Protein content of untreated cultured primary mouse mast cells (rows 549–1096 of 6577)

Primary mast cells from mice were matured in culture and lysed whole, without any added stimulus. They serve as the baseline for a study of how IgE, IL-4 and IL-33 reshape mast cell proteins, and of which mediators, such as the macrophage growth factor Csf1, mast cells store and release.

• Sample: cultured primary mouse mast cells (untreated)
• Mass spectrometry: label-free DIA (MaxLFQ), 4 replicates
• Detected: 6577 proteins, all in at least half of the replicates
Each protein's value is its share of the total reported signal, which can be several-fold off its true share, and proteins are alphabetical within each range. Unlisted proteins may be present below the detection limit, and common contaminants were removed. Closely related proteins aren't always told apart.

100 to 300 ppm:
• Abcf1 – ATP-binding cassette sub-family F member 1
• Abracl – Costars family protein ABRACL
• Acaa1a – 3-ketoacyl-CoA thiolase A, peroxisomal
• Acadl – Long-chain specific acyl-CoA dehydrogenase, mitochondrial
• Acadm – Medium-chain specific acyl-CoA dehydrogenase, mitochondrial
• Acads – Short-chain specific acyl-CoA dehydrogenase, mitochondrial
• Acat1 – Acetyl-CoA acetyltransferase, mitochondrial
• Acin1 – Apoptotic chromatin condensation inducer in the nucleus
• Acly – ATP-citrate synthase
• Aco2 – Aconitate hydratase, mitochondrial
• Acot7 – Cytosolic acyl coenzyme A thioester hydrolase
• Acp1 – Low molecular weight phosphotyrosine protein phosphatase
• Acsl4 – Long-chain-fatty-acid--CoA ligase 4
• Actl6a – Actin-like protein 6A
• Actr1a – Alpha-centractin
• Adam10 – Disintegrin and metalloproteinase domain-containing protein 10
• Adgrg3 – Adhesion G protein-coupled receptor G3
• Ahcy – Adenosylhomocysteinase
• Aimp1 – Aminoacyl tRNA synthase complex-interacting multifunctional protein 1
• Aip – AH receptor-interacting protein
• Akr1b10 – Aldo-keto reductase family 1, member B10 (aldose reductase)
• Aldh3a1 – Aldehyde dehydrogenase, dimeric NADP-preferring
• Aldh9a1 – 4-trimethylaminobutyraldehyde dehydrogenase
• Alox5ap – Arachidonate 5-lipoxygenase-activating protein
• Ampd2 – AMP deaminase 2
• Anp32e – Acidic leucine-rich nuclear phosphoprotein 32 family member E
• Anxa1 – Annexin A1
• Anxa4 – Annexin A4
• Ap2m1 – AP-2 complex subunit mu
• Api5 – Apoptosis inhibitor 5
• Arf5 – ADP-ribosylation factor 5
• Arglu1 – Arginine and glutamate-rich protein 1
• Arhgap1 – Rho GTPase-activating protein 1
• Arhgap17 – Rho GTPase-activating protein 17
• Arhgap25 – Rho GTPase-activating protein 25
• Arhgap9 – ArhGAP9
• Arhgef1 – Rho guanine nucleotide exchange factor 1
• Arhgef2 – Rho guanine nucleotide exchange factor 2
• Arhgef6 – Rho guanine nucleotide exchange factor 6
• Arl6ip5 – PRA1 family protein 3
• Arpc2 – Actin-related protein 2/3 complex subunit 2
• Arpc4 – Actin-related protein 2/3 complex subunit 4
• Arpc5l – Actin-related protein 2/3 complex subunit 5-like protein
• Arpp19 – cAMP-regulated phosphoprotein 19
• Atp1a1 – Sodium/potassium-transporting ATPase subunit alpha-1
• Atp2a3 – Sarcoplasmic/endoplasmic reticulum calcium ATPase 3
• Atp5f1c – ATP synthase F(1) complex subunit gamma, mitochondrial
• Atp5f1e – ATP synthase F(1) complex subunit epsilon, mitochondrial
• Atp5mf – ATP synthase F(0) complex subunit f, mitochondrial
• Atp6v0d1 – V-type proton ATPase subunit d 1
• Atp6v1a – V-type proton ATPase catalytic subunit A
• Atp6v1b2 – V-type proton ATPase subunit B, brain isoform
• Atp6v1e1 – V-type proton ATPase subunit E 1
• Atp6v1f – V-type proton ATPase subunit F
• Atp6v1h – V-type proton ATPase subunit H
• Atxn2l – Ataxin-2-like protein
• Avil – Advillin
• Bax – Apoptosis regulator BAX
• Baz1b – Tyrosine-protein kinase BAZ1B
• Bclaf1 – Bcl-2-associated transcription factor 1
• Bid – BH3-interacting domain death agonist
• Bin2 – Bridging integrator 2
• Blmh – Bleomycin hydrolase
• Blvra – Biliverdin reductase A
• Blvrb – Flavin reductase (NADPH)
• Bola2 – BolA-like protein 2
• Borcs6 – BLOC-1-related complex subunit 6
• Brk1 – Protein BRICK1
• Bsg – Basigin
• Bst2 – Bone marrow stromal antigen 2
• Camk1 – Calcium/calmodulin-dependent protein kinase type 1
• Capn2 – Calpain-2 catalytic subunit
• Caprin1 – Caprin-1
• Capza2 – F-actin-capping protein subunit alpha-2
• Carmil1 – F-actin-uncapping protein LRRC16A
• Cat – Catalase
• Cbr1 – Carbonyl reductase [NADPH] 1
• Ccdc22 – Coiled-coil domain-containing protein 22
• Cct2 – T-complex protein 1 subunit beta
• Cct3 – T-complex protein 1 subunit gamma
• Cct5 – T-complex protein 1 subunit epsilon
• Cct7 – T-complex protein 1 subunit eta
• Cct8 – T-complex protein 1 subunit theta
• Cd200r1 – Cell surface glycoprotein CD200 receptor 1
• Cd200r3 – Cell surface glycoprotein CD200 receptor 3
• Cd200r4 – Cell surface glycoprotein CD200 receptor 4
• Cd55 – Complement decay-accelerating factor, GPI-anchored
• Cd82 – CD82 antigen
• Cd99 – CD99 antigen
• Cdc37 – Hsp90 co-chaperone Cdc37
• Cdv3 – Protein CDV3
• Celf2 – CUGBP Elav-like family member 2
• Cep152 – Centrosomal protein of 152 kDa
• Cfp – Properdin
• Chchd3 – MICOS complex subunit Mic19
• Chd4 – Chromodomain-helicase-DNA-binding protein 4
• Chmp1a – Charged multivesicular body protein 1a
• Chmp1b1 – Charged multivesicular body protein 1B1
• Chmp2a – Charged multivesicular body protein 2a
• Chmp5 – Charged multivesicular body protein 5
• Ckb – Creatine kinase B-type
• Clec10a – C-type lectin domain family 10 member A
• Cltb – Clathrin light chain B
• Cmtm7 – CKLF-like MARVEL transmembrane domain-containing protein 7
• Cnot3 – CCR4-NOT transcription complex subunit 3
• Cnpy4 – Protein canopy homolog 4
• Cobl – Protein cordon-bleu
• Cobll1 – Cordon-bleu protein-like 1
• Copa – Coatomer subunit alpha
• Copb2 – Coatomer subunit beta'
• Cope – Coatomer subunit epsilon
• Cox17 – Cytochrome c oxidase copper chaperone
• Cox4i1 – Cytochrome c oxidase subunit 4 isoform 1, mitochondrial
• Cox7a2 – Cytochrome c oxidase subunit 7A2, mitochondrial
• Cpsf6 – Cleavage and polyadenylation specificity factor subunit 6
• Cr1l – Complement component receptor 1-like protein
• Creld2 – Protein disulfide isomerase Creld2
• Crip1 – Cysteine-rich protein 1
• Cse1l – Exportin-2
• Csrp1 – Cysteine and glycine-rich protein 1
• Cst7 – Cystatin-F
• Cstb – Cystatin-B
• Ctsa – Lysosomal protective protein
• Ctsb – Cathepsin B
• Ctsc – Dipeptidyl peptidase 1
• Cttn – Src substrate cortactin
• Cyrib – CYFIP-related Rac1 interactor B
• D8Ertd738e – Leydig cell tumor 10 kDa protein homolog
• Dazap1 – DAZ-associated protein 1
• Ddc – Aromatic-L-amino-acid decarboxylase
• Ddost – Dolichyl-diphosphooligosaccharide--protein glycosyltransferase 48 kDa subunit
• Ddt – D-dopachrome decarboxylase
• Ddx1 – ATP-dependent RNA helicase DDX1
• Ddx21 – Nucleolar RNA helicase 2
• Denr – Density-regulated protein
• Dhrs1 – Dehydrogenase/reductase SDR family member 1
• Dhx15 – ATP-dependent RNA helicase DHX15
• Dhx9 – ATP-dependent RNA helicase A
• Dlat – Dihydrolipoyllysine-residue acetyltransferase component of pyruvate dehydrogenase complex, mitochondrial
• Dnaja2 – DnaJ homolog subfamily A member 2
• Dnajc8 – DnaJ homolog subfamily C member 8
• Dnm1l – Dynamin-1-like protein
• Dpf2 – Zinc finger protein ubi-d4
• Dpp3 – Dipeptidyl peptidase 3
• Dpy30 – Protein dpy-30 homolog
• Dr1 – Protein Dr1
• Dync1li1 – Cytoplasmic dynein 1 light intermediate chain 1
• Dynlrb1 – Dynein light chain roadblock-type 1
• Ecm1 – Extracellular matrix protein 1
• Edf1 – Endothelial differentiation-related factor 1
• Eea1 – Early endosome antigen 1
• Eef1g – Elongation factor 1-gamma
• Eif2a – Eukaryotic translation initiation factor 2A
• Eif2s1 – Eukaryotic translation initiation factor 2 subunit 1
• Eif2s3x – Eukaryotic translation initiation factor 2 subunit 3, X-linked
• Eif3b – Eukaryotic translation initiation factor 3 subunit B
• Eif3h – Eukaryotic translation initiation factor 3 subunit H
• Eif3j1/Eif3j2 – Eukaryotic translation initiation factor 3 subunit J-A
• Eif3k – Eukaryotic translation initiation factor 3 subunit K
• Eif4e – Eukaryotic translation initiation factor 4E
• Eif4g2 – Eukaryotic translation initiation factor 4 gamma 2
• Elavl1 – ELAV-like protein 1
• Elmo1 – Engulfment and cell motility protein 1
• Eml2 – Echinoderm microtubule-associated protein-like 2
• Enah – Protein enabled homolog
• Enpp4 – Bis(5'-adenosyl)-triphosphatase enpp4
• Ep400 – E1A-binding protein p400
• Eprs1 – Bifunctional glutamate/proline--tRNA ligase
• Erp44 – Endoplasmic reticulum resident protein 44
• Etf1 – Eukaryotic peptide chain release factor subunit 1
• Etfb – Electron transfer flavoprotein subunit beta
• Etfdh – Electron transfer flavoprotein-ubiquinone oxidoreductase, mitochondrial
• Evi2a – Protein EVI2A
• Fam107b – Protein FAM107B
• Farsa – Phenylalanine--tRNA ligase alpha subunit
• Fasn – Fatty acid synthase
• Fau – Ubiquitin-like FUBI-ribosomal protein eS30 fusion protein
• Fcgr2b – Fc receptor, IgG, low affinity IIb
• Fen1 – Flap endonuclease 1
• Fhl3 – Four and a half LIM domains protein 3
• Fv4 – Retrovirus-related Env polyprotein from Fv-4 locus
• G6pdx – Glucose-6-phosphate 1-dehydrogenase X
• Ganab – Neutral alpha-glucosidase AB
• Gars1 – Glycine--tRNA ligase
• Gdi2 – Rab GDP dissociation inhibitor beta
• Glo1 – Lactoylglutathione lyase
• Glod4 – Glyoxalase domain-containing protein 4
• Glrx3 – Glutaredoxin-3
• Glrx5 – Glutaredoxin-related protein 5, mitochondrial
• Gls – Glutaminase kidney isoform, mitochondrial
• Glyr1 – Cytokine-like nuclear factor N-PAC
• Gmfb – Glia maturation factor beta
• Gnb1 – Guanine nucleotide-binding protein G(I)/G(S)/G(T) subunit beta-1
• Gnb2 – Guanine nucleotide-binding protein G(I)/G(S)/G(T) subunit beta-2
• Gng10 – Guanine nucleotide-binding protein G(I)/G(S)/G(O) subunit gamma-10
• Golga4 – Golgin subfamily A member 4
• Gorasp2 – Golgi reassembly-stacking protein 2
• Got1 – Aspartate aminotransferase, cytoplasmic
• Got2 – Aspartate aminotransferase, mitochondrial
• Gpsm3 – G-protein-signaling modulator 3
• Grap2 – GRB2-related adaptor protein 2
• Grb2 – Growth factor receptor-bound protein 2
• Grk2 – Beta-adrenergic receptor kinase 1
• Gspt1 – Eukaryotic peptide chain release factor GTP-binding subunit ERF3A
• Gsto1 – Glutathione S-transferase omega-1
• Gtf2f2 – General transcription factor IIF subunit 2
• Gzmc – Granzyme C
• H2-K1 – H-2 class I histocompatibility antigen, K-B alpha chain
• Hadh – Hydroxyacyl-coenzyme A dehydrogenase, mitochondrial
• Hadha – Trifunctional enzyme subunit alpha, mitochondrial
• Hars1 – Histidine--tRNA ligase, cytoplasmic
• Hdgfl2 – Hepatoma-derived growth factor-related protein 2
• Hdlbp – Vigilin
• Herc2 – E3 ubiquitin-protein ligase HERC2
• Hexa – Beta-hexosaminidase subunit alpha
• Hmga1 – High mobility group protein HMG-I/HMG-Y
• Hmgn5 – High mobility group nucleosome-binding domain-containing protein 5
• Hnrnpa0 – Heterogeneous nuclear ribonucleoprotein A0
• Hnrnpul2 – Heterogeneous nuclear ribonucleoprotein U-like protein 2
• Hp1bp3 – Heterochromatin protein 1-binding protein 3
• Hsbp1 – Heat shock factor-binding protein 1
• Idh1 – Isocitrate dehydrogenase [NADP] cytoplasmic
• Idh3a – Isocitrate dehydrogenase [NAD] subunit alpha, mitochondrial
• Idi1 – Isopentenyl-diphosphate Delta-isomerase 1
• Ifitm2 – Interferon-induced transmembrane protein 2
• Ikzf1 – DNA-binding protein Ikaros
• Il4r – Interleukin-4 receptor subunit alpha
• Immt – MICOS complex subunit Mic60
• Ipo5 – Importin-5
• Itgb1 – Integrin beta-1
• Jpt2 – Jupiter microtubule associated homolog 2
• Kcnab2 – Voltage-gated potassium channel subunit beta-2
• Kdm1a – Lysine-specific histone demethylase 1A
• Kif13b – Kinesin family member 13B
• Kif5b – Kinesin-1 heavy chain
• Lamtor1 – Ragulator complex protein LAMTOR1
• Lamtor5 – Ragulator complex protein LAMTOR5
• Laptm5 – Lysosomal-associated transmembrane protein 5
• Lbh – Protein LBH
• Lbr – Delta(14)-sterol reductase LBR
• Lgals9 – Galectin-9
• Lilrb4a – Leukocyte immunoglobulin-like receptor subfamily B member 4A
• Lima1 – LIM domain and actin-binding protein 1
• Lman1 – Protein ERGIC-53
• Lman2 – Vesicular integral-membrane protein VIP36
• Lnpep – Leucyl-cystinyl aminopeptidase
• Lrrc47 – Leucine-rich repeat-containing protein 47
• Lrrfip1 – Leucine-rich repeat flightless-interacting protein 1
• Lsm14a – Protein LSM14 homolog A
• Lsm4 – U6 snRNA-associated Sm-like protein LSm4
• Lsm7 – U6 snRNA-associated Sm-like protein LSm7
• Luc7l2 – Putative RNA-binding protein Luc7-like 2
• Luc7l3 – Luc7-like protein 3
• Lxn – Latexin
• Man2b2 – Epididymis-specific alpha-mannosidase
• Maob – Amine oxidase [flavin-containing] B
• Map4 – Microtubule-associated protein 4
• Map7d1 – MAP7 domain-containing protein 1
• Mapk1 – Mitogen-activated protein kinase 1
• Mapre1 – Microtubule-associated protein RP/EB family member 1
• Mapre2 – Microtubule-associated protein RP/EB family member 2
• Mat2a – S-adenosylmethionine synthase isoform type-2
• Mat2b – Methionine adenosyltransferase 2 subunit beta
• Matr3 – Matrin-3
• Mdp1 – Magnesium-dependent phosphatase 1
• Me2 – NAD-dependent malic enzyme, mitochondrial
• Mea1 – Male-enhanced antigen 1
• Mical1 – [F-actin]-monooxygenase MICAL1
• Mien1 – Migration and invasion enhancer 1
• Mindy1 – Ubiquitin carboxyl-terminal hydrolase MINDY-1
• Mlec – Malectin
• Mri1 – Methylthioribose-1-phosphate isomerase
• Mta2 – Metastasis-associated protein MTA2
• Mtap – S-methyl-5'-thioadenosine phosphorylase
• Mtco2 – Cytochrome c oxidase subunit 2
• Mthfd1 – C-1-tetrahydrofolate synthase, cytoplasmic
• Mtss1 – Protein MTSS 1
• Mvp – Major vault protein
• Mybbp1a – Myb-binding protein 1A
• Myh10 – Myosin-10
• Naaa – N-acylethanolamine-hydrolyzing acid amidase
• Naca – Nascent polypeptide-associated complex subunit alpha, muscle-specific form
• Naga – Alpha-N-acetylgalactosaminidase
• Nampt – Nicotinamide phosphoribosyltransferase
• Nap1l1 – Nucleosome assembly protein 1-like 1
• Napa – Alpha-soluble NSF attachment protein
• Napg – Gamma-soluble NSF attachment protein
• Nars1 – Asparagine--tRNA ligase, cytoplasmic
• Ncoa4 – Nuclear receptor coactivator 4
• Ndrg1 – Protein NDRG1
• Ndufa4 – Cytochrome c oxidase subunit NDUFA4
• Ndufa7 – NADH dehydrogenase [ubiquinone] 1 alpha subcomplex subunit 7
• Ndufs8 – NADH dehydrogenase [ubiquinone] iron-sulfur protein 8, mitochondrial
• Ndufv2 – NADH dehydrogenase [ubiquinone] flavoprotein 2, mitochondrial
• Nedd4 – E3 ubiquitin-protein ligase NEDD4
• Nfu1 – NFU1 iron-sulfur cluster scaffold homolog, mitochondrial
• Nhsl3 – NHS-like protein 3
• Noc2l – Nucleolar complex protein 2 homolog
• Nolc1 – Nucleolar and coiled-body phosphoprotein 1
• Npc1 – NPC intracellular cholesterol transporter 1
• Nptn – Neuroplastin
• Nqo1 – NAD(P)H dehydrogenase [quinone] 1
• Nsfl1c – NSFL1 cofactor p47
• Nt5c – 5'(3')-deoxyribonucleotidase, cytosolic type
• Nucb2 – Nucleobindin-2
• Nucks1 – Nuclear ubiquitous casein and cyclin-dependent kinase substrate 1
• Nudc – Nuclear migration protein nudC
• Nudcd2 – NudC domain-containing protein 2
• Nudt21 – Cleavage and polyadenylation specificity factor subunit 5
• Nudt5 – ADP-sugar pyrophosphatase
• Numa1 – Nuclear mitotic apparatus protein 1
• Nup62 – Nuclear pore glycoprotein p62
• Oat – Ornithine aminotransferase, mitochondrial
• Otub1 – Ubiquitin thioesterase OTUB1
• Oxr1 – Oxidation resistance protein 1
• Oxsr1 – Serine/threonine-protein kinase OSR1
• Pacsin2 – Protein kinase C and casein kinase substrate in neurons protein 2
• Paics – Bifunctional phosphoribosylaminoimidazole carboxylase/phosphoribosylaminoimidazole succinocarboxamide synthetase
• Pakap – Paralemmin A kinase anchor protein
• Papss2 – Bifunctional 3'-phosphoadenosine 5'-phosphosulfate synthase 2
• Pbx2 – Pre-B-cell leukemia transcription factor 2
• Pcbd1 – Pterin-4-alpha-carbinolamine dehydratase
• Pcmt1 – Protein-L-isoaspartate(D-aspartate) O-methyltransferase
• Pcnp – PEST proteolytic signal-containing nuclear protein
• Pcp4l1 – Purkinje cell protein 4-like protein 1
• Pcyt1a – Choline-phosphate cytidylyltransferase A
• Pdap1 – 28 kDa heat- and acid-stable phosphoprotein
• Pdcd10 – Programmed cell death protein 10
• Pdcd4 – Programmed cell death protein 4
• Pdcd5 – Programmed cell death protein 5
• Pdlim2 – PDZ and LIM domain protein 2
• Pds5b – Sister chromatid cohesion protein PDS5 homolog B
• Pdxk – Pyridoxal kinase
• Pfdn2 – Prefoldin subunit 2
• Pfdn4 – Prefoldin subunit 4
• Pfdn6 – Prefoldin subunit 6
• Pgrmc1 – Membrane-associated progesterone receptor component 1
• Phb1 – Prohibitin 1
• Phf5a – PHD finger-like domain-containing protein 5A
• Pkn1 – Serine/threonine-protein kinase N1
• Plbd2 – Putative phospholipase B-like 2
• Plekho2 – Pleckstrin homology domain-containing family O member 2
• Plp2 – Proteolipid protein 2
• Plpbp – Pyridoxal phosphate homeostasis protein
• Plxdc2 – Plexin domain-containing protein 2
• Pmm2 – Phosphomannomutase 2
• Poglut2 – Protein O-glucosyltransferase 2
• Ppp1ca – Serine/threonine-protein phosphatase PP1-alpha catalytic subunit
• Ppp1r10 – Serine/threonine-protein phosphatase 1 regulatory subunit 10
• Ppp1r18 – Phostensin
• Ppp1r7 – Protein phosphatase 1 regulatory subunit 7
• Ppp1r9b – Neurabin-2
• Ppp2r1a – Serine/threonine-protein phosphatase 2A 65 kDa regulatory subunit A alpha isoform
• Ppp3ca – Protein phosphatase 3 catalytic subunit alpha
• Ppp6r1 – Serine/threonine-protein phosphatase 6 regulatory subunit 1
• Prdx2 – Peroxiredoxin-2
• Prdx3 – Thioredoxin-dependent peroxide reductase, mitochondrial
• Prkca – Protein kinase C alpha type
• Psma1 – Proteasome subunit alpha type-1
• Psma2 – Proteasome subunit alpha type-2
• Psma4 – Proteasome subunit alpha type-4
• Psma7 – Proteasome subunit alpha type-7
• Psmb2 – Proteasome subunit beta type-2
• Psmc1 – 26S proteasome regulatory subunit 4
• Psmc2 – 26S proteasome regulatory subunit 7
• Psmc4 – 26S proteasome regulatory subunit 6B
• Psmc6 – 26S proteasome regulatory subunit 10B
• Psmd11 – 26S proteasome non-ATPase regulatory subunit 11
• Psmd2 – 26S proteasome non-ATPase regulatory subunit 2
• Psmd4 – 26S proteasome non-ATPase regulatory subunit 4
• Psmd6 – 26S proteasome non-ATPase regulatory subunit 6
• Psmd7 – 26S proteasome non-ATPase regulatory subunit 7
• Psme2 – Proteasome activator complex subunit 2
• Pstpip2 – Proline-serine-threonine phosphatase-interacting protein 2
• Ptbp1 – Polypyrimidine tract-binding protein 1
• Ptgs1 – Prostaglandin G/H synthase 1
• Ptpn6 – Tyrosine-protein phosphatase non-receptor type 6
• Puf60 – Poly(U)-binding-splicing factor PUF60
• Purb – Transcriptional regulator protein Pur-beta
• Pycard – Apoptosis-associated speck-like protein containing a CARD
• Pygb – Glycogen phosphorylase, brain form
• Qdpr – Dihydropteridine reductase
• Rab21 – Ras-related protein Rab-21
• Rab2a – Ras-related protein Rab-2A
• Rab31 – Ras-related protein Rab-31
• Rab32 – Ras-related protein Rab-32
• Rab38 – Ras-related protein Rab-38
• Rab5a – Ras-related protein Rab-5A
• Rab6a – Ras-related protein Rab-6A
• Rad21 – Double-strand-break repair protein rad21 homolog
• Ranbp2 – E3 SUMO-protein ligase RanBP2
• Rbbp4 – Histone-binding protein RBBP4
• Rbm39 – RNA-binding protein 39
• Rbm8a – RNA-binding protein 8A
• Rbmxl1 – RNA binding motif protein, X-linked-like-1
• Rcc2 – Protein RCC2
• Rdx – Radixin
• Reep5 – Receptor expression-enhancing protein 5
• Ripk3 – Receptor-interacting serine/threonine-protein kinase 3
• Rnf13 – E3 ubiquitin-protein ligase RNF13
• Rnf169 – E3 ubiquitin-protein ligase RNF169
• Rpe – Ribulose-phosphate 3-epimerase
• Rpl13a – Large ribosomal subunit protein uL13
• Rpl18a – Large ribosomal subunit protein eL20
• Rpl24 – Large ribosomal subunit protein eL24
• Rpl32 – Large ribosomal subunit protein eL32
• Rpl35a – Large ribosomal subunit protein eL33
• Rpl38 – Large ribosomal subunit protein eL38
• Rpl9 – Large ribosomal subunit protein uL6
• Rplp0 – Large ribosomal subunit protein uL10
• Rpn1 – Dolichyl-diphosphooligosaccharide--protein glycosyltransferase subunit 1
• Rpn2 – Dolichyl-diphosphooligosaccharide--protein glycosyltransferase subunit 2
• Rps10 – Small ribosomal subunit protein eS10
• Rps15a – Small ribosomal subunit protein uS8
• Rps28 – Small ribosomal subunit protein eS28
• Rps6ka1 – Ribosomal protein S6 kinase alpha-1
• Rpsa – Small ribosomal subunit protein uS2
• Rrs1 – Ribosome biogenesis regulatory protein homolog
• Rtn3 – Reticulon-3
• Ruvbl1 – RuvB-like 1
• Ruvbl2 – RuvB-like 2
• Safb – Scaffold attachment factor B1
• Safb2 – Scaffold attachment factor B2
• Samsn1 – SAM domain-containing protein SAMSN-1
• Sap18 – Histone deacetylase complex subunit SAP18
• Sar1b – Small COPII coat GTPase SAR1B
• Sarnp – SAP domain-containing ribonucleoprotein
• Sars1 – Serine--tRNA ligase, cytoplasmic
• Scamp3 – Secretory carrier-associated membrane protein 3
• Scarb2 – Lysosome membrane protein 2
• Sdf2l1 – Stromal cell-derived factor 2-like protein 1
• Sdf4 – 45 kDa calcium-binding protein
• Sdhb – Succinate dehydrogenase [ubiquinone] iron-sulfur subunit, mitochondrial
• Sec31a – Protein transport protein Sec31A
• Selenos – Selenoprotein S
• Sema4d – Semaphorin-4D
• Septin2 – Septin-2
• Serinc3 – Serine incorporator 3
• Serpinb6 – Serpin B6
• Sf3b1 – Splicing factor 3B subunit 1
• Sfxn3 – Sideroflexin-3
• Sgpl1 – Sphingosine-1-phosphate lyase 1
• Sgta – Small glutamine-rich tetratricopeptide repeat-containing protein alpha
• Sh3bgrl – Adapter Sh3bgrl
• Sh3gl1 – Endophilin-A2
• Sh3kbp1 – SH3 domain-containing kinase-binding protein 1
• Skap2 – Src kinase-associated phosphoprotein 2
• Slc25a3 – Solute carrier family 25 member 3
• Slc2a6 – Solute carrier family 2, facilitated glucose transporter member 6
• Slc9a8 – Sodium/hydrogen exchanger 8
• Slk – STE20-like serine/threonine-protein kinase
• Smap2 – Stromal membrane-associated protein 2
• Snap29 – Synaptosomal-associated protein 29
• Snrpa1 – U2 small nuclear ribonucleoprotein A'
• Snrpd3 – Small nuclear ribonucleoprotein Sm D3
• Snu13 – NHP2-like protein 1
• Snx1 – Sorting nexin-1
• Snx15 – Sorting nexin-15
• Snx2 – Sorting nexin-2
• Snx5 – Sorting nexin-5
• Sod2 – Superoxide dismutase [Mn], mitochondrial
• Sppl2a – Signal peptide peptidase-like 2A
• Sptan1 – Spectrin alpha chain, non-erythrocytic 1
• Sptbn1 – Spectrin beta chain, non-erythrocytic 1
• Srm – Spermidine synthase
• Srp14 – Signal recognition particle 14 kDa protein
• Srrm2 – Serine/arginine repetitive matrix protein 2
• Srrt – Serrate RNA effector molecule homolog
• Srsf4 – Serine/arginine-rich splicing factor 4
• Srsf9 – Serine/arginine-rich splicing factor 9
• Ssb – Lupus La protein homolog
• Ssr4 – Translocon-associated protein subunit delta
• Stk24 – Serine/threonine-protein kinase 24
• Stk4 – Serine/threonine-protein kinase 4
• Strn – Striatin
• Stx12 – Syntaxin-12
• Stx8 – Syntaxin-8
• Stxbp2 – Syntaxin-binding protein 2
• Stxbp5 – Syntaxin-binding protein 5
• Sugt1 – Protein SGT1 homolog
• Swap70 – Switch-associated protein 70
• Syncrip – Heterogeneous nuclear ribonucleoprotein Q
• Sytl3 – Synaptotagmin-like protein 3
• Tacc1 – Transforming acidic coiled-coil-containing protein 1
• Taok3 – Serine/threonine-protein kinase TAO3
• Tardbp – TAR DNA-binding protein 43
• Tbc1d10b – TBC1 domain family member 10B
• Tbcb – Tubulin-folding cofactor B
• Tcea1 – Transcription elongation factor A protein 1
• Tcirg1 – V-type proton ATPase subunit a
• Tcp1 – T-complex protein 1 subunit alpha
• Tecr – Very-long-chain enoyl-CoA reductase
• Thrap3 – Thyroid hormone receptor-associated protein 3
• Tiam1 – Rho guanine nucleotide exchange factor TIAM1
• Timm13 – Mitochondrial import inner membrane translocase subunit Tim13
• Timm9 – Mitochondrial import inner membrane translocase subunit Tim9
• Tln2 – Talin-2
• Tmed10 – Transmembrane emp24 domain-containing protein 10
• Tmed5 – Transmembrane emp24 domain-containing protein 5
• Tmem109 – Voltage-gated monoatomic cation channel TMEM109
• Tmem214 – Transmembrane protein 214
• Tmem30a – Cell cycle control protein 50A
• Tmod3 – Tropomodulin-3
• Tnfaip8 – Tumor necrosis factor alpha-induced protein 8
• Tom1 – Target of Myb1 membrane trafficking protein
• Tomm34 – Mitochondrial import receptor subunit TOM34
• Tpd52l2 – Tumor protein D54
• Tpp2 – Tripeptidyl-peptidase 2
• Tpr – Nucleoprotein TPR
• Trappc3 – Trafficking protein particle complex subunit 3
• Trim33 – E3 ubiquitin-protein ligase TRIM33
• Tsn – Translin
• Tsr2 – Pre-rRNA-processing protein TSR2 homolog
• Ttyh3 – Protein tweety homolog 3
• Tuba1a – Tubulin alpha-1A chain
• Tuba8 – Tubulin alpha-8 chain
• Tubgcp3 – Gamma-tubulin complex component 3
• Txndc12 – Thioredoxin domain-containing protein 12
• Txnl1 – Thioredoxin-like protein 1
• Txnrd1 – Thioredoxin reductase 1, cytoplasmic
• U2af1 – Splicing factor U2AF 35 kDa subunit
• U2af2 – Splicing factor U2AF 65 kDa subunit
• Uap1l1 – UDP-N-acetylhexosamine pyrophosphorylase-like protein 1
• Ubap2l – Ubiquitin-associated protein 2-like
• Ube2m – NEDD8-conjugating enzyme Ubc12
• Ubqln2 – Ubiquilin-2
• Uchl3 – Ubiquitin carboxyl-terminal hydrolase isozyme L3
• Upf1 – Regulator of nonsense transcripts 1
• Uqcrb – Cytochrome b-c1 complex subunit 7
• Uqcrfs1 – Cytochrome b-c1 complex subunit Rieske, mitochondrial
• Uqcrh – Cytochrome b-c1 complex subunit 6, mitochondrial
• Uso1 – General vesicular transport factor p115
• Usp14 – Ubiquitin carboxyl-terminal hydrolase 14
• Vapa – Vesicle-associated membrane protein-associated protein A
• Vapb – Vesicle-associated membrane protein-associated protein B
• Vars1 – Valine--tRNA ligase
• Vdac1 – Non-selective voltage-gated ion channel VDAC1
• Vdac2 – Non-selective voltage-gated ion channel VDAC2
• Vdac3 – Non-selective voltage-gated ion channel VDAC3
• Vps26a – Vacuolar protein sorting-associated protein 26A
• Vps4b – Vacuolar protein sorting-associated protein 4B
• Vta1 – Vacuolar protein sorting-associated protein VTA1 homolog
• Vti1b – Vesicle transport through interaction with t-SNAREs homolog 1B
• Xpnpep1 – Xaa-Pro aminopeptidase 1
• Yars1 – Tyrosine--tRNA ligase, cytoplasmic
• Zfp947 – Predicted gene, EG210853
• Znf207 – BUB3-interacting and GLEBS motif-containing protein ZNF207
• Zpr1 – Zinc finger protein ZPR1